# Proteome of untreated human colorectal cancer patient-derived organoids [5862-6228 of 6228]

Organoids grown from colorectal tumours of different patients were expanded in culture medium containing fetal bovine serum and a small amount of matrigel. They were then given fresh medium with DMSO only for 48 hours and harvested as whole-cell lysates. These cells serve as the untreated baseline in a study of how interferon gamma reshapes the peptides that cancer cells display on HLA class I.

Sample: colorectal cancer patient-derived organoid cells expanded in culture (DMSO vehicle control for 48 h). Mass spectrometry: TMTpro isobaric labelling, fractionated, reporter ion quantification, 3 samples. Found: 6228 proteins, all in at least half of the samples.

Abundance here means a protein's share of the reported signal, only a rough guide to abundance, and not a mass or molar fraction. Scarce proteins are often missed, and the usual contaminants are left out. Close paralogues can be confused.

5862. RNF181 [Q9P0P0] | 6.2 ppm
5863. NOS2 [P35228] | 6.1 ppm
5864. BOLA1 [Q9Y3E2] | 6.1 ppm
5865. P4HTM [Q9NXG6] | 6.1 ppm
5866. HIRA [P54198] | 6.1 ppm
5867. LENG9 [Q96B70] | 6.1 ppm
5868. RFT1 [Q96AA3] | 6 ppm
5869. ZDHHC6 [Q9H6R6] | 6 ppm
5870. NME6 [O75414] | 6 ppm
5871. RNF169 [Q8NCN4] | 6 ppm
5872. THUMPD2 [Q9BTF0] | 6 ppm
5873. MAN2A2 [P49641] | 6 ppm
5874. ARL14EP [Q8N8R7] | 6 ppm
5875. RPS29 [P62273] | 6 ppm
5876. MUC1 [P15941] | 6 ppm
5877. ANKIB1 [Q9P2G1] | 6 ppm
5878. GBP5 [Q96PP8] | 5.9 ppm
5879. INSR [P06213] | 5.9 ppm
5880. TSC2 [P49815] | 5.9 ppm
5881. AKT1S1 [Q96B36] | 5.9 ppm
5882. BRMS1L [Q5PSV4] | 5.9 ppm
5883. CRELD2 [Q6UXH1] | 5.9 ppm
5884. CMPK2 [Q5EBM0] | 5.9 ppm
5885. FER [P16591] | 5.9 ppm
5886. SMARCA1 [P28370] | 5.8 ppm
5887. PIKFYVE [Q9Y2I7] | 5.8 ppm
5888. MTO1 [Q9Y2Z2] | 5.8 ppm
5889. CBLB [Q13191] | 5.8 ppm
5890. TRAPPC10 [P48553] | 5.8 ppm
5891. XPR1 [Q9UBH6] | 5.8 ppm
5892. DENND4A [Q7Z401] | 5.8 ppm
5893. TMEM258 [P61165] | 5.7 ppm
5894. OARD1 [Q9Y530] | 5.7 ppm
5895. TTC13 [Q8NBP0] | 5.7 ppm
5896. MED29 [Q9NX70] | 5.7 ppm
5897. FBXL4 [Q9UKA2] | 5.7 ppm
5898. ARFRP1 [Q13795] | 5.7 ppm
5899. HSD17B2 [P37059] | 5.7 ppm
5900. TMC7 [Q7Z402] | 5.7 ppm
5901. IFNG [P01579] | 5.7 ppm
5902. ITM2C [Q9NQX7] | 5.7 ppm
5903. PIN1 [Q13526] | 5.6 ppm
5904. TMEM41B [Q5BJD5] | 5.6 ppm
5905. POLE [Q07864] | 5.6 ppm
5906. ITGB6 [P18564] | 5.6 ppm
5907. MUL1 [Q969V5] | 5.6 ppm
5908. MEN1 [O00255] | 5.6 ppm
5909. TRMU [O75648] | 5.6 ppm
5910. MITD1 [Q8WV92] | 5.6 ppm
5911. SLC38A3 [Q99624] | 5.6 ppm
5912. SLC35A1 [P78382] | 5.5 ppm
5913. DCTN6 [O00399] | 5.5 ppm
5914. MON1B [Q7L1V2] | 5.5 ppm
5915. TBCEL [Q5QJ74] | 5.5 ppm
5916. MPZL2 [O60487] | 5.5 ppm
5917. CEP57 [Q86XR8] | 5.5 ppm
5918. KLHDC4 [Q8TBB5] | 5.5 ppm
5919. FAM234A [Q9H0X4] | 5.5 ppm
5920. SLC30A7 [Q8NEW0] | 5.5 ppm
5921. APAF1 [O14727] | 5.5 ppm
5922. C9orf40 [Q8IXQ3] | 5.5 ppm
5923. UBE2S [Q16763] | 5.4 ppm
5924. KRTCAP3 [Q53RY4] | 5.4 ppm
5925. CCDC112 [Q8NEF3] | 5.4 ppm
5926. PLAUR [Q03405] | 5.4 ppm
5927. BRD9 [Q9H8M2] | 5.4 ppm
5928. UGT8 [Q16880] | 5.4 ppm
5929. KAT2A [Q92830] | 5.4 ppm
5930. TBC1D2B [Q9UPU7] | 5.4 ppm
5931. CARD19 [Q96LW7] | 5.4 ppm
5932. SLC30A6 [Q6NXT4] | 5.3 ppm
5933. UNC13B [O14795] | 5.3 ppm
5934. IRS1 [P35568] | 5.3 ppm
5935. LCOR [Q96JN0] | 5.3 ppm
5936. TSC1 [Q92574] | 5.2 ppm
5937. TMEM167A [Q8TBQ9] | 5.2 ppm
5938. PPP1R9A [Q9ULJ8] | 5.2 ppm
5939. TLK1 [Q9UKI8] | 5.2 ppm
5940. TCF7L2 [Q9NQB0] | 5.1 ppm
5941. SPPL2B [Q8TCT7] | 5.1 ppm
5942. SLC12A6 [Q9UHW9] | 5.1 ppm
5943. CBR3 [O75828] | 5.1 ppm
5944. CARD10 [Q9BWT7] | 5.1 ppm
5945. TXNDC11 [Q6PKC3] | 5 ppm
5946. TCIRG1 [Q13488] | 5 ppm
5947. PRKRIP1 [Q9H875] | 5 ppm
5948. POLR2M [Q6EEV4] | 5 ppm
5949. ZNRF2 [Q8NHG8] | 5 ppm
5950. GTF2H5 [Q6ZYL4] | 5 ppm
5951. GPS2 [Q13227] | 5 ppm
5952. EPHB4 [P54760] | 4.9 ppm
5953. ING4 [Q9UNL4] | 4.9 ppm
5954. RUNX1 [Q01196] | 4.9 ppm
5955. TIPIN [Q9BVW5] | 4.9 ppm
5956. OTULINL [Q9NUU6] | 4.9 ppm
5957. TBP [P20226] | 4.9 ppm
5958. BCL2L2 [Q92843] | 4.9 ppm
5959. PTPRD [P23468] | 4.8 ppm
5960. LLPH [Q9BRT6] | 4.8 ppm
5961. CDKN1A [P38936] | 4.8 ppm
5962. TRAF6 [Q9Y4K3] | 4.8 ppm
5963. MAU2 [Q9Y6X3] | 4.8 ppm
5964. RGS3 [P49796] | 4.8 ppm
5965. ARID4A [P29374] | 4.7 ppm
5966. PNISR [Q8TF01] | 4.7 ppm
5967. MTMR12 [Q9C0I1] | 4.6 ppm
5968. DAXX [Q9UER7] | 4.6 ppm
5969. TYMP [P19971] | 4.6 ppm
5970. NRF1 [Q16656] | 4.6 ppm
5971. LIPA [P38571] | 4.6 ppm
5972. TACSTD2 [P09758] | 4.6 ppm
5973. RAD54L2 [Q9Y4B4] | 4.6 ppm
5974. RAD1 [O60671] | 4.6 ppm
5975. EEF1AKMT2 [Q5JPI9] | 4.6 ppm
5976. CCND1 [P24385] | 4.6 ppm
5977. RDH10 [Q8IZV5] | 4.6 ppm
5978. CBFB [Q13951] | 4.6 ppm
5979. KITLG [P21583] | 4.5 ppm
5980. RAD51C [O43502] | 4.5 ppm
5981. BRPF1 [P55201] | 4.5 ppm
5982. C1orf174 [Q8IYL3] | 4.5 ppm
5983. ABCA2 [Q9BZC7] | 4.5 ppm
5984. SULT1B1 [O43704] | 4.5 ppm
5985. GBP6 [Q6ZN66] | 4.4 ppm
5986. OCC1 [Q8TAD7] | 4.4 ppm
5987. MTRES1 [Q9P0P8] | 4.4 ppm
5988. HLA-G [P17693] | 4.3 ppm
5989. PTEN [P60484] | 4.3 ppm
5990. TRIM41 [Q8WV44] | 4.3 ppm
5991. KBTBD6 [Q86V97] | 4.3 ppm
5992. HERC5 [Q9UII4] | 4.3 ppm
5993. RSBN1 [Q5VWQ0] | 4.3 ppm
5994. IVNS1ABP [Q9Y6Y0] | 4.3 ppm
5995. STARD7 [Q9NQZ5] | 4.3 ppm
5996. STAMBPL1 [Q96FJ0] | 4.2 ppm
5997. IRF9 [Q00978] | 4.2 ppm
5998. RAP1GAP2 [Q684P5] | 4.2 ppm
5999. KANK4 [Q5T7N3] | 4.2 ppm
6000. MED30 [Q96HR3] | 4.2 ppm
6001. MGAT1 [P26572] | 4.2 ppm
6002. GNPDA2 [Q8TDQ7] | 4.2 ppm
6003. MELTF [P08582] | 4.1 ppm
6004. TUBE1 [Q9UJT0] | 4.1 ppm
6005. FLCN [Q8NFG4] | 4.1 ppm
6006. STING1 [Q86WV6] | 4.1 ppm
6007. SGSM3 [Q96HU1] | 4 ppm
6008. ABTB2 [Q8N961] | 4 ppm
6009. IGSF3 [O75054] | 4 ppm
6010. CCDC174 [Q6PII3] | 4 ppm
6011. ZNRD2 [O60232] | 4 ppm
6012. UBIAD1 [Q9Y5Z9] | 4 ppm
6013. UNC13D [Q70J99] | 4 ppm
6014. ZDHHC9 [Q9Y397] | 4 ppm
6015. CAMLG [P49069] | 4 ppm
6016. RBFOX2 [O43251] | 4 ppm
6017. CNTRL [Q7Z7A1] | 3.9 ppm
6018. TUT1 [Q9H6E5] | 3.9 ppm
6019. WRAP53 [Q9BUR4] | 3.9 ppm
6020. APOL6 [Q9BWW8] | 3.9 ppm
6021. PASK [Q96RG2] | 3.8 ppm
6022. USP43 [Q70EL4] | 3.8 ppm
6023. PIP5K1A [Q99755] | 3.8 ppm
6024. MRS2 [Q9HD23] | 3.8 ppm
6025. AFG1L [Q8WV93] | 3.8 ppm
6026. POGK [Q9P215] | 3.8 ppm
6027. RESF1 [Q9HCM1] | 3.8 ppm
6028. MCUB [Q9NWR8] | 3.8 ppm
6029. GON4L [Q3T8J9] | 3.7 ppm
6030. RILPL1 [Q5EBL4] | 3.7 ppm
6031. AMBRA1 [Q9C0C7] | 3.7 ppm
6032. ATXN1L [P0C7T5] | 3.7 ppm
6033. FHL3 [Q13643] | 3.7 ppm
6034. IFIT5 [Q13325] | 3.7 ppm
6035. RAI1 [Q7Z5J4] | 3.7 ppm
6036. KMT2B [Q9UMN6] | 3.7 ppm
6037. PPP1R35 [Q8TAP8] | 3.7 ppm
6038. XIRP2 [A4UGR9] | 3.7 ppm
6039. MAFG [O15525] | 3.6 ppm
6040. IRF1 [P10914] | 3.6 ppm
6041. RALBP1 [Q15311] | 3.6 ppm
6042. BBLN [Q9BUW7] | 3.6 ppm
6043. CDCA8 [Q53HL2] | 3.6 ppm
6044. GTPBP3 [Q969Y2] | 3.6 ppm
6045. PLTP [P55058] | 3.6 ppm
6046. TP53 [P04637] | 3.6 ppm
6047. FN1 [P02751] | 3.6 ppm
6048. CENPE [Q02224] | 3.6 ppm
6049. COMTD1 [Q86VU5] | 3.5 ppm
6050. PKP1 [Q13835] | 3.5 ppm
6051. UBA7 [P41226] | 3.5 ppm
6052. ZMYM1 [Q5SVZ6] | 3.4 ppm
6053. DEPDC5 [O75140] | 3.4 ppm
6054. TTC21B [Q7Z4L5] | 3.4 ppm
6055. MSRB2 [Q9Y3D2] | 3.4 ppm
6056. MEX3A [A1L020] | 3.3 ppm
6057. GDF15 [Q99988] | 3.3 ppm
6058. EFNB2 [P52799] | 3.3 ppm
6059. C1S [P09871] | 3.3 ppm
6060. PLEKHO2 [Q8TD55] | 3.3 ppm
6061. SPRY4 [Q9C004] | 3.3 ppm
6062. PKN1 [Q16512] | 3.3 ppm
6063. MEF2D [Q14814] | 3.3 ppm
6064. MTX3 [Q5HYI7] | 3.3 ppm
6065. DNAAF2 [Q9NVR5] | 3.3 ppm
6066. ERN1 [O75460] | 3.2 ppm
6067. GZF1 [Q9H116] | 3.2 ppm
6068. CDCA5 [Q96FF9] | 3.2 ppm
6069. FERMT3 [Q86UX7] | 3.2 ppm
6070. NBEAL1 [Q6ZS30] | 3.2 ppm
6071. PLEKHS1 [Q5SXH7] | 3.2 ppm
6072. YEATS4 [O95619] | 3.1 ppm
6073. RHOT1 [Q8IXI2] | 3.1 ppm
6074. BTBD9 [Q96Q07] | 3.1 ppm
6075. PRDM15 [P57071] | 3.1 ppm
6076. SLBP [Q14493] | 3.1 ppm
6077. MB21D2 [Q8IYB1] | 3.1 ppm
6078. ANKRD54 [Q6NXT1] | 3.1 ppm
6079. AP5S1 [Q9NUS5] | 3 ppm
6080. KIDINS220 [Q9ULH0] | 3 ppm
6081. RFX3 [P48380] | 3 ppm
6082. HLA-DRB1 [P01911] | 3 ppm
6083. FEM1B [Q9UK73] | 2.9 ppm
6084. TMEM177 [Q53S58] | 2.9 ppm
6085. MTMR6 [Q9Y217] | 2.9 ppm
6086. CRACR2B [Q8N4Y2] | 2.9 ppm
6087. FBRS [Q9HAH7] | 2.9 ppm
6088. FITM2 [Q8N6M3] | 2.9 ppm
6089. TPRG1L [Q5T0D9] | 2.9 ppm
6090. DERL2 [Q9GZP9] | 2.9 ppm
6091. GPN3 [Q9UHW5] | 2.8 ppm
6092. CTDNEP1 [O95476] | 2.8 ppm
6093. TMEM208 [Q9BTX3] | 2.8 ppm
6094. SHROOM2 [Q13796] | 2.8 ppm
6095. SDF2 [Q99470] | 2.8 ppm
6096. IFT172 [Q9UG01] | 2.8 ppm
6097. CDK5RAP2 [Q96SN8] | 2.8 ppm
6098. ELL [P55199] | 2.8 ppm
6099. CHML [P26374] | 2.8 ppm
6100. CLSTN1 [O94985] | 2.8 ppm
6101. ZNF668 [Q96K58] | 2.8 ppm
6102. CSTF2T [Q9H0L4] | 2.7 ppm
6103. FURIN [P09958] | 2.7 ppm
6104. UBE2G2 [P60604] | 2.7 ppm
6105. LCORL [Q8N3X6] | 2.7 ppm
6106. AFF4 [Q9UHB7] | 2.7 ppm
6107. WDFY3 [Q8IZQ1] | 2.6 ppm
6108. EZH2 [Q15910] | 2.6 ppm
6109. GIT2 [Q14161] | 2.6 ppm
6110. VMP1 [Q96GC9] | 2.6 ppm
6111. BLTP2 [Q14667] | 2.6 ppm
6112. FGD6 [Q6ZV73] | 2.6 ppm
6113. SLC41A3 [Q96GZ6] | 2.6 ppm
6114. GATAD1 [Q8WUU5] | 2.6 ppm
6115. PTPN13 [Q12923] | 2.6 ppm
6116. ABCA13 [Q86UQ4] | 2.5 ppm
6117. RXRA [P19793] | 2.5 ppm
6118. TNIP2 [Q8NFZ5] | 2.5 ppm
6119. TMEM200A [Q86VY9] | 2.5 ppm
6120. F2RL1 [P55085] | 2.5 ppm
6121. HERC6 [Q8IVU3] | 2.5 ppm
6122. PEX6 [Q13608] | 2.4 ppm
6123. ALPG [P10696] | 2.4 ppm
6124. DLG5 [Q8TDM6] | 2.4 ppm
6125. CEP250 [Q9BV73] | 2.4 ppm
6126. SERINC5 [Q86VE9] | 2.4 ppm
6127. MCTP2 [Q6DN12] | 2.4 ppm
6128. MAN2B2 [Q9Y2E5] | 2.4 ppm
6129. FBXO21 [O94952] | 2.4 ppm
6130. CKAP2L [Q8IYA6] | 2.4 ppm
6131. NID2 [Q14112] | 2.3 ppm
6132. SLC27A3 [Q5K4L6] | 2.3 ppm
6133. TMUB2 [Q71RG4] | 2.3 ppm
6134. HLA-DPB1 [P04440] | 2.3 ppm
6135. PTPMT1 [Q8WUK0] | 2.3 ppm
6136. ERCC8 [Q13216] | 2.3 ppm
6137. ATF1 [P18846] | 2.3 ppm
6138. GPSM1 [Q86YR5] | 2.3 ppm
6139. TMEM30B [Q3MIR4] | 2.3 ppm
6140. MCL1 [Q07820] | 2.2 ppm
6141. C4A [P0C0L4] | 2.2 ppm
6142. PTK2B [Q14289] | 2.2 ppm
6143. TRANK1 [O15050] | 2.1 ppm
6144. DCP2 [Q8IU60] | 2.1 ppm
6145. TSPYL5 [Q86VY4] | 2 ppm
6146. NAT14 [Q8WUY8] | 2 ppm
6147. KCMF1 [Q9P0J7] | 2 ppm
6148. SERPING1 [P05155] | 2 ppm
6149. NAB2 [Q15742] | 2 ppm
6150. ID1 [P41134] | 2 ppm
6151. AMOTL2 [Q9Y2J4] | 2 ppm
6152. GNAI1 [P63096] | 1.9 ppm
6153. NNMT [P40261] | 1.9 ppm
6154. UBL7 [Q96S82] | 1.9 ppm
6155. GFER [P55789] | 1.9 ppm
6156. APH1A [Q96BI3] | 1.9 ppm
6157. DHX33 [Q9H6R0] | 1.8 ppm
6158. TTC7A [Q9ULT0] | 1.8 ppm
6159. SHROOM1 [Q2M3G4] | 1.8 ppm
6160. TMEM87B [Q96K49] | 1.8 ppm
6161. BCKDK [O14874] | 1.8 ppm
6162. CTBS [Q01459] | 1.8 ppm
6163. EBP [Q15125] | 1.8 ppm
6164. BLTP3B [A0JNW5] | 1.7 ppm
6165. SENP8 [Q96LD8] | 1.7 ppm
6166. DDX60L [Q5H9U9] | 1.7 ppm
6167. ESPN [B1AK53] | 1.7 ppm
6168. PTS [Q03393] | 1.7 ppm
6169. DHRS2 [Q13268] | 1.7 ppm
6170. DERPC [P0CG12] | 1.6 ppm
6171. TLK2 [Q86UE8] | 1.6 ppm
6172. FBXO45 [P0C2W1] | 1.6 ppm
6173. AKAP12 [Q02952] | 1.6 ppm
6174. TDG [Q13569] | 1.6 ppm
6175. CLIC2 [O15247] | 1.6 ppm
6176. RAB4B [P61018] | 1.5 ppm
6177. CD274 [Q9NZQ7] | 1.5 ppm
6178. CYBA [P13498] | 1.5 ppm
6179. NME7 [Q9Y5B8] | 1.5 ppm
6180. CDC26 [Q8NHZ8] | 1.5 ppm
6181. POP7 [O75817] | 1.5 ppm
6182. MT-CO1 [P00395] | 1.4 ppm
6183. RPP25L [Q8N5L8] | 1.4 ppm
6184. NKAPD1 [Q6ZUT1] | 1.4 ppm
6185. HLA-DRA [P01903] | 1.3 ppm
6186. YRDC [Q86U90] | 1.3 ppm
6187. PIAS1 [O75925] | 1.3 ppm
6188. TAF10 [Q12962] | 1.3 ppm
6189. CD99 [P14209] | 1.3 ppm
6190. ITPRIPL2 [Q3MIP1] | 1.3 ppm
6191. BAZ2B [Q9UIF8] | 1.3 ppm
6192. PFKFB3 [Q16875] | 1.2 ppm
6193. TLR3 [O15455] | 1.2 ppm
6194. TUBB8 [Q3ZCM7] | 1.2 ppm
6195. PHETA1 [Q8N4B1] | 1.2 ppm
6196. DOK1 [Q99704] | 1.2 ppm
6197. DNLZ [Q5SXM8] | 1.2 ppm
6198. TNFRSF21 [O75509] | 1.1 ppm
6199. ZHX3 [Q9H4I2] | 1.1 ppm
6200. EEIG1 [Q5T9C2] | 1.1 ppm
6201. OGFOD3 [Q6PK18] | 1.1 ppm
6202. SLC27A1 [Q6PCB7] | 1.1 ppm
6203. FAAP100 [Q0VG06] | 1.1 ppm
6204. UBE2L6 [O14933] | 1.1 ppm
6205. RHOB [P62745] | 1.1 ppm
6206. TNIP1 [Q15025] | 1.1 ppm
6207. LDLR [P01130] | 1.1 ppm
6208. PYGO2 [Q9BRQ0] | 1.1 ppm
6209. TMEM51 [Q9NW97] | 1 ppm
6210. LRRC45 [Q96CN5] | 1 ppm
6211. CEP44 [Q9C0F1] | 1 ppm
6212. CAPS [Q13938] | 1 ppm
6213. HYI [Q5T013] | 1 ppm
6214. NLRC5 [Q86WI3] | 1 ppm
6215. CDKN1C [P49918] | 0.99 ppm
6216. PROCR [Q9UNN8] | 0.99 ppm
6217. QPCTL [Q9NXS2] | 0.92 ppm
6218. KATNIP [O60303] | 0.86 ppm
6219. RUNDC1 [Q96C34] | 0.82 ppm
6220. MLPH [Q9BV36] | 0.81 ppm
6221. LZTR1 [Q8N653] | 0.79 ppm
6222. RNPEPL1 [Q9HAU8] | 0.74 ppm
6223. CPE [P16870] | 0.73 ppm
6224. C1R [P00736] | 0.65 ppm
6225. STEAP2 [Q8NFT2] | 0.61 ppm
6226. RLIM [Q9NVW2] | 0.57 ppm
6227. COQ10B [Q9H8M1] | 0.55 ppm
6228. CROCC [Q5TZA2] | 0.49 ppm